# MSMEG_5267 Glutaryl-CoA dehydrogenase, Mycolicibacterium smegmatis

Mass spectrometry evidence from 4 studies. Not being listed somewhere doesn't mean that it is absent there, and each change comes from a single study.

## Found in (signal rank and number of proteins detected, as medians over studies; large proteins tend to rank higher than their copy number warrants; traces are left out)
  cultured cells	no. 1300 of 3600 (3 studies, 390 to 1500)

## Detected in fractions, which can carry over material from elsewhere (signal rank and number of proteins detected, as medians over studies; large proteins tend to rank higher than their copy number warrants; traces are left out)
  cultured cells, ribosomes	no. 850 of 3100 (1 study)

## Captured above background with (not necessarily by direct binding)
  HA-Mce4A pull-down vs HA control [anti-HA immunoprecipitates from Mycolicibacterium smegmatis mc2155 cultures]: 2.5× (n=2)